PHYH (Uncharacterized protein) in Gallus gallus [A0A1D5PKJ6]

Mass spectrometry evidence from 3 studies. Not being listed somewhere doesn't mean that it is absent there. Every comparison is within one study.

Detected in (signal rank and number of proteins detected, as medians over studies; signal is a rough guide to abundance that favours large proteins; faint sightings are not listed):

liver	no. 2400 of 5300 (1 study)
DT40 cells	no. 2700 of 6100 (1 study)

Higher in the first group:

day 15 vs day 1 of chondrogenic culture, in chondrogenic micromass cultures from chicken embryonic limb bud chondroprogenitor cells: 2.2x (n=3)
day 6 vs day 1 of chondrogenic culture, in chondrogenic micromass cultures from chicken embryonic limb bud chondroprogenitor cells: 2.1x (n=3)